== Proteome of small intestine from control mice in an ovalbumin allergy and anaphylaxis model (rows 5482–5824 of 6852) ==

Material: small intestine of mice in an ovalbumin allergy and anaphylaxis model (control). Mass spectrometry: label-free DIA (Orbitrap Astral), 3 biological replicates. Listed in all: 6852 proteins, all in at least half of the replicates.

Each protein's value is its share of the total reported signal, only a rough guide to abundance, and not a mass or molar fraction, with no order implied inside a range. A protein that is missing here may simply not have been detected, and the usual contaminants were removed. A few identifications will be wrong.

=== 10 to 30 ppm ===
Symbol	Description
Aasdhppt	L-aminoadipate-semialdehyde dehydrogenase-phosphopantetheinyl transferase
Abcc9	ATP-binding cassette sub-family C member 9
Abitram	Protein Abitram
Acaa1b	3-ketoacyl-CoA thiolase B, peroxisomal
Acvr1b	Activin receptor type-1B
Adam9	Disintegrin and metalloproteinase domain-containing protein 9
Adarb1	Double-stranded RNA-specific editase 1
Ahctf1	Protein ELYS
Akt1s1	Proline-rich AKT1 substrate 1
Aldh3b2	Aldehyde dehydrogenase family 3 member B2
Alkbh5	RNA demethylase ALKBH5
Alkbh7	Alpha-ketoglutarate-dependent dioxygenase alkB homolog 7, mitochondrial
Alox5ap	Arachidonate 5-lipoxygenase-activating protein
Als2	Alsin
Ampd3	AMP deaminase 3
Anapc7	Anaphase-promoting complex subunit 7
Ankh	Mineralization regulator ANKH
Apbb1ip	Amyloid beta A4 precursor protein-binding family B member 1-interacting protein
Aph1a	Gamma-secretase subunit APH-1A
Apobec1	C->U-editing enzyme APOBEC-1
Arfgef3	Brefeldin A-inhibited guanine nucleotide-exchange protein 3
Arhgap32	Rho GTPase-activating protein 32
Arhgef25	Rho guanine nucleotide exchange factor 25
Arl5a	ADP-ribosylation factor-like protein 5A
Atg16l1	Autophagy-related protein 16-1
Atg2a	Autophagy-related protein 2 homolog A
B4gat1	Beta-1,4-glucuronyltransferase 1
Bach1	Transcription regulator protein BACH1
Bet1l	BET1-like protein
Bicd2	Protein bicaudal D homolog 2
Bid	BH3-interacting domain death agonist
Borcs5	BLOC-1-related complex subunit 5
Brd8	Bromodomain-containing protein 8
C1s1	Complement C1s-1 subcomponent
Ca12	Carbonic anhydrase 12
Camk1	Calcium/calmodulin-dependent protein kinase type 1
Capn7	Calpain-7
Casz1	Zinc finger protein castor homolog 1
Ccdc134	Coiled-coil domain-containing protein 134
Ccnh	Cyclin-H
Cd3g	T-cell surface glycoprotein CD3 gamma chain
Cd4	T-cell surface glycoprotein CD4
Cd68	Macrosialin
Cdadc1	Cytidine and dCMP deaminase domain-containing protein 1
Cdc34	Ubiquitin-conjugating enzyme E2 R1
Cdh2	Cadherin-2
Cemip2	Cell surface hyaluronidase
Cfap299	Cilia- and flagella-associated protein 299
Chd1	Chromodomain-helicase-DNA-binding protein 1
Chd1l	Chromodomain-helicase-DNA-binding protein 1-like
Churc1	Protein Churchill
Clk3	Dual specificity protein kinase CLK3
Cnot4	CCR4-NOT transcription complex subunit 4
Col5a1	Collagen alpha-1(V) chain
Commd1	COMM domain-containing protein 1
Commd10	COMM domain-containing protein 10
Cox11	Cytochrome c oxidase assembly protein COX11, mitochondrial
Cpb2	Carboxypeptidase B2
Cracd	Capping protein-inhibiting regulator of actin dynamics
Crbn	Protein cereblon
Cry1	Cryptochrome-1
Ctsw	Cathepsin W
Ctu1	Cytoplasmic tRNA 2-thiolation protein 1
Cxxc1	CXXC-type zinc finger protein 1
Cyth2	Cytohesin-2
D17h6s53e	Uncharacterized protein C6orf47 homolog
D3Ertd751e	UPF0462 protein C4orf33 homolog
Dao	D-amino-acid oxidase
Ddr1	Epithelial discoidin domain-containing receptor 1
Ddx49	Probable ATP-dependent RNA helicase DDX49
Ddx50	ATP-dependent RNA helicase DDX50
Dennd2b	DENN domain-containing protein 2B
Dennd6a	Protein DENND6A
Dhx8	ATP-dependent RNA helicase DHX8
Diaph2	Protein diaphanous homolog 2
Dis3l	DIS3-like exonuclease 1
Dnajb2	DnaJ homolog subfamily B member 2
Dnajc1	DnaJ homolog subfamily C member 1
Dnttip1	Deoxynucleotidyltransferase terminal-interacting protein 1
Dolpp1	Dolichyldiphosphatase 1
Dynlt3	Dynein light chain Tctex-type 3
Ecm1	Extracellular matrix protein 1
Edem2	ER degradation-enhancing alpha-mannosidase-like protein 2
Eef1akmt2	EEF1A lysine methyltransferase 2
Efnb2	Ephrin-B2
Ehmt2	Histone-lysine N-methyltransferase EHMT2
Ell	RNA polymerase II elongation factor ELL
Entpd7	Ectonucleoside triphosphate diphosphohydrolase 7
Epg5	Ectopic P granules protein 5 homolog
Ern2	Serine/threonine-protein kinase/endoribonuclease IRE2
Etv6	Transcription factor ETV6
Ext2	Exostosin-2
Eya3	Protein phosphatase EYA3
Fas	Tumor necrosis factor receptor superfamily member 6
Fbxl8	F-box/LRR-repeat protein 8
Fbxo7	F-box only protein 7
Fcf1	rRNA-processing protein FCF1 homolog
Fer	Tyrosine-protein kinase Fer
Fndc3b	Fibronectin type III domain-containing protein 3B
Focad	Focadhesin
G6pc3	Glucose-6-phosphatase 3
Gab1	GRB2-associated-binding protein 1
Gatad2a	Transcriptional repressor p66 alpha
Gcfc2	Intron Large complex component GCFC2
Gchfr	GTP cyclohydrolase 1 feedback regulatory protein
Gemin2	Gem-associated protein 2
Gemin6	Gem-associated protein 6
Gfap	Glial fibrillary acidic protein
Ggps1	Geranylgeranyl pyrophosphate synthase
Gmpr	GMP reductase 1
Gngt2	Guanine nucleotide-binding protein G(I)/G(S)/G(O) subunit gamma-T2
Gnl3l	Guanine nucleotide-binding protein-like 3-like protein
Golim4	Golgi integral membrane protein 4
Gorasp1	Golgi reassembly-stacking protein 1
Gpm6a	Neuronal membrane glycoprotein M6-a
Gpr107	Protein GPR107
Gpx7	Glutathione peroxidase 7
Gstm6	Glutathione S-transferase Mu 6
Gtf2b	Transcription initiation factor IIB
Gtf2f1	General transcription factor IIF subunit 1
Gtf3c5	General transcription factor 3C polypeptide 5
Guf1	Translation factor Guf1, mitochondrial
Gusb	Beta-glucuronidase
Hdac10	Polyamine deacetylase HDAC10
Hdac3	Histone deacetylase 3
Hebp1	Heme-binding protein 1
Hells	Lymphocyte-specific helicase
Herc6	E3 ISG15--protein ligase Herc6
Herpud1	Homocysteine-responsive endoplasmic reticulum-resident ubiquitin-like domain member 1 protein
Hp	Haptoglobin
Hscb	Iron-sulfur cluster co-chaperone protein HscB
Hspb7	Heat shock protein beta-7
Idnk	Probable gluconokinase
Ifit2	Interferon-induced protein with tetratricopeptide repeats 2
Il10rb	Interleukin-10 receptor subunit beta
Impact	Protein IMPACT
Ints2	Integrator complex subunit 2
Ipmk	Inositol polyphosphate multikinase
Irf2bp2	Interferon regulatory factor 2-binding protein 2
Irgq	Immunity-related GTPase family Q protein
Itpr2	Inositol 1,4,5-trisphosphate-gated calcium channel ITPR2
Kcnab2	Voltage-gated potassium channel subunit beta-2
Kcnma1	Calcium-activated potassium channel subunit alpha-1
Kdf1	Keratinocyte differentiation factor 1
Kdm2a	Lysine-specific demethylase 2A
Kifbp	KIF-binding protein
Kin	DNA/RNA-binding protein KIN17
Klf5	Krueppel-like factor 5
Klhl9	Kelch-like protein 9
Krr1	KRR1 small subunit processome component homolog
Lck	Proto-oncogene tyrosine-protein kinase LCK
Ldb1	LIM domain-binding protein 1
Lemd3	Inner nuclear membrane protein Man1
Lgr4	Leucine-rich repeat-containing G-protein coupled receptor 4
Lpar1	Lysophosphatidic acid receptor 1
Lpcat1	Lysophosphatidylcholine acyltransferase 1
Lpcat4	Lysophospholipid acyltransferase LPCAT4
Lpxn	Leupaxin
Lrch4	Leucine-rich repeat and calponin homology domain-containing protein 4
Mak16	Protein MAK16 homolog
Map3k7	Mitogen-activated protein kinase kinase kinase 7
Map4k4	Mitogen-activated protein kinase kinase kinase kinase 4
Mapre3	Microtubule-associated protein RP/EB family member 3
Marcks	Myristoylated alanine-rich C-kinase substrate
Mark3	MAP/microtubule affinity-regulating kinase 3
Med20	Mediator of RNA polymerase II transcription subunit 20
Mettl3	N(6)-adenosine-methyltransferase catalytic subunit METTL3
Mib1	E3 ubiquitin-protein ligase MIB1
Minpp1	Multiple inositol polyphosphate phosphatase 1
Mlf2	Myeloid leukemia factor 2
Mlxipl	Carbohydrate-responsive element-binding protein
Mmp2	72 kDa type IV collagenase
Mmrn2	Multimerin-2
Mnat1	CDK-activating kinase assembly factor MAT1
Morf4l2	Mortality factor 4-like protein 2
Mphosph10	U3 small nucleolar ribonucleoprotein protein MPP10
Mpp7	MAGUK p55 subfamily member 7
Mrc2	C-type mannose receptor 2
Mrm3	rRNA methyltransferase 3, mitochondrial
Ms4a10	Membrane-spanning 4-domains subfamily A member 10
Msh3	DNA mismatch repair protein Msh3
Mtmr10	Myotubularin-related protein 10
Mtrf1l	Peptide chain release factor 1-like, mitochondrial
Mycbp2	E3 ubiquitin-protein ligase MYCBP2
Myorg	Myogenesis-regulating glycosidase
Naa16	N-alpha-acetyltransferase 16, NatA auxiliary subunit
Naa38	N-alpha-acetyltransferase 38, NatC auxiliary subunit
Nbea	Neurobeachin
Ncaph	Condensin complex subunit 2
Ncf2	Neutrophil cytosol factor 2
Nckipsd	NCK-interacting protein with SH3 domain
Ncoa2	Nuclear receptor coactivator 2
Nek3	Serine/threonine-protein kinase Nek3
Nelfa	Negative elongation factor A
Nf1	Neurofibromin
Nipbl	Nipped-B-like protein
Nmd3	60S ribosomal export protein NMD3
Nme7	Nucleoside diphosphate kinase homolog 7
Nmnat3	Nicotinamide/nicotinic acid mononucleotide adenylyltransferase 3
Noc4l	Nucleolar complex protein 4 homolog
Nosip	Nitric oxide synthase-interacting protein
Nostrin	Nostrin
Npnt	Nephronectin
Nr2c2ap	Nuclear receptor 2C2-associated protein
Nr2f6	Nuclear receptor subfamily 2 group F member 6
Nsmce3	Non-structural maintenance of chromosomes element 3 homolog
Nufip2	FMR1-interacting protein NUFIP2
Ogfod1	Prolyl 3-hydroxylase OGFOD1
Osbpl10	Oxysterol-binding protein-related protein 10
Osbpl1a	Oxysterol-binding protein-related protein 1
Osbpl8	Oxysterol-binding protein-related protein 8
P01806	Ig heavy chain V region 441
P2rx1	P2X purinoceptor 1
Pakap	PALM2-AKAP2 fusion protein
Pald1	Paladin
Pank3	Pantothenate kinase 3
Pdf	Peptide deformylase, mitochondrial
Pdgfra	Platelet-derived growth factor receptor alpha
Perp	p53 apoptosis effector related to PMP-22
Pex13	Peroxisomal membrane protein PEX13
Phldb1	Pleckstrin homology-like domain family B member 1
Pi4kb	Phosphatidylinositol 4-kinase beta
Pigb	GPI alpha-1,2-mannosyltransferase 3
Pigl	N-acetylglucosaminyl-phosphatidylinositol de-N-acetylase
Pigx	GPI alpha-1,4-mannosyltransferase I, stabilizing subunit
Pik3r2	Phosphatidylinositol 3-kinase regulatory subunit beta
Pip4k2b	Phosphatidylinositol 5-phosphate 4-kinase type-2 beta
Plaat3	Phospholipase A and acyltransferase 3
Plek2	Pleckstrin-2
Plekhj1	Pleckstrin homology domain-containing family J member 1
Polb	DNA polymerase beta
Ppfibp1	Liprin-beta-1
Ppp1r13b	Apoptosis-stimulating of p53 protein 1
Ppp2r2d	Serine/threonine-protein phosphatase 2A 55 kDa regulatory subunit B delta isoform
Prim1	DNA primase small subunit
Prorsd1	Prolyl-tRNA synthetase associated domain-containing protein 1
Psmg3	Proteasome assembly chaperone 3
Pusl1	tRNA pseudouridine synthase-like 1
Pyroxd2	Pyridine nucleotide-disulfide oxidoreductase domain-containing protein 2
Q9CYS6	Uncharacterized protein C2orf72 homolog
Ralgapa2	Ral GTPase-activating protein subunit alpha-2
Rasa4	Ras GTPase-activating protein 4
Rbm24/Rbm38	RNA-binding protein 24
Rbm28	RNA-binding protein 28
Rbm42	RNA-binding protein 42
Rbm7	RNA-binding protein 7
Rbpj	Recombining binding protein suppressor of hairless
Reg2	Lithostathine-2
Rhod	Rho-related GTP-binding protein RhoD
Ric1	Guanine nucleotide exchange factor subunit RIC1
Rint1	RAD50-interacting protein 1
Rnaseh2b	Ribonuclease H2 subunit B
Rnf25	E3 ubiquitin-protein ligase RNF25
Rprd1a	Regulation of nuclear pre-mRNA domain-containing protein 1A
Sap30bp	SAP30-binding protein
Scrn1	Secernin-1
Scrn3	Secernin-3
Scyl3	Protein-associating with the carboxyl-terminal domain of ezrin
Sel1l3	Protein sel-1 homolog 3
Selenop	Selenoprotein P
Selenow	Selenoprotein W
Septin1	Septin-1
Septin10	Septin-10
Serpind1	Heparin cofactor 2
Shkbp1	SH3KBP1-binding protein 1
Skap2	Src kinase-associated phosphoprotein 2
Slc15a4	Solute carrier family 15 member 4
Slc16a10	Monocarboxylate transporter 10
Slc1a4	Neutral amino acid transporter A
Slc25a36	Solute carrier family 25 member 36
Slc25a44	Solute carrier family 25 member 44
Slc35d1	Nucleotide sugar transporter SLC35D1
Slc38a10	Solute carrier family 38 member 10
Slc38a7	Sodium-coupled neutral amino acid transporter 7
Slc52a3	Solute carrier family 52, riboflavin transporter, member 3
Smg8	Nonsense-mediated mRNA decay factor SMG8
Smyd3	Histone-lysine N-methyltransferase SMYD3
Sntb1	Beta-1-syntrophin
Spin1	Spindlin-1
Spout1	28S rRNA (uridine-N(3))-methyltransferase
Sqstm1	Sequestosome-1
Srbd1	S1 RNA-binding domain-containing protein 1
Srek1	Splicing regulatory glutamine/lysine-rich protein 1
Ssu72	RNA polymerase II subunit A C-terminal domain phosphatase SSU72
St3gal6	Type 2 lactosamine alpha-2,3-sialyltransferase
Stab1	Stabilin-1
Stard13	StAR-related lipid transfer protein 13
Stard7	StAR-related lipid transfer protein 7, mitochondrial
Stbd1	Starch-binding domain-containing protein 1
Stk17b	Serine/threonine-protein kinase 17B
Stx17	Syntaxin-17
Suds3	Sin3 histone deacetylase corepressor complex component SDS3
Tbc1d2b	TBC1 domain family member 2B
Tbck	TBC domain-containing protein kinase-like protein
Tbpl1	TATA box-binding protein-like 1
Tbx3	T-box transcription factor TBX3
Tdg	G/T mismatch-specific thymine DNA glycosylase
Tecpr1	Tectonin beta-propeller repeat-containing protein 1
Th	Tyrosine 3-monooxygenase
Them6	Protein THEM6
Timmdc1	Complex I assembly factor TIMMDC1, mitochondrial
Tk1	Thymidine kinase, cytosolic
Tlcd3a	TLC domain-containing protein 3A
Tm6sf1	Transmembrane 6 superfamily member 1
Tmem143	Transmembrane protein 143
Tmem186	Transmembrane protein 186
Tmem219	Insulin-like growth factor-binding protein 3 receptor
Tmem94	Transmembrane protein 94
Tnfaip8	Tumor necrosis factor alpha-induced protein 8
Tnfrsf1a	Tumor necrosis factor receptor superfamily member 1A
Tns2	Tensin-2
Tor3a	Torsin-3A
Tor4a	Torsin-4A
Tpcn1	Two pore calcium channel protein 1
Trex1	Three-prime repair exonuclease 1
Tsc2	Tuberin
Tsen54	tRNA-splicing endonuclease subunit Sen54
Tspan14	Tetraspanin-14
Tysnd1	Peroxisomal leader peptide-processing protease
Tyw1	S-adenosyl-L-methionine-dependent tRNA 4-demethylwyosine synthase TYW1
Ube2c	Ubiquitin-conjugating enzyme E2 C
Ube2j2	Ubiquitin-conjugating enzyme E2 J2
Ube3b	Ubiquitin-protein ligase E3B
Ubl7	Ubiquitin-like protein 7
Urgcp	Up-regulator of cell proliferation
Usp12	Ubiquitin carboxyl-terminal hydrolase 12
Usp40	Ubiquitin carboxyl-terminal hydrolase 40
Usp43	Ubiquitin carboxyl-terminal hydrolase 43
Uxt	Protein UXT
Vamp7	Vesicle-associated membrane protein 7
Wdr91	WD repeat-containing protein 91
Wdtc1	WD and tetratricopeptide repeats protein 1
Wnk1	Serine/threonine-protein kinase WNK1
Wtap	Pre-mRNA-splicing regulator WTAP
Yipf2	Protein YIPF2
Zdhhc3	Palmitoyltransferase ZDHHC3
Zer1	Protein zer-1 homolog
Zfpl1	Zinc finger protein-like 1
Zhx2	Zinc fingers and homeoboxes protein 2
Znf326	DBIRD complex subunit ZNF326
Znf512	Zinc finger protein 512
Znf598	E3 ubiquitin-protein ligase ZNF598
Znf800	Zinc finger protein 800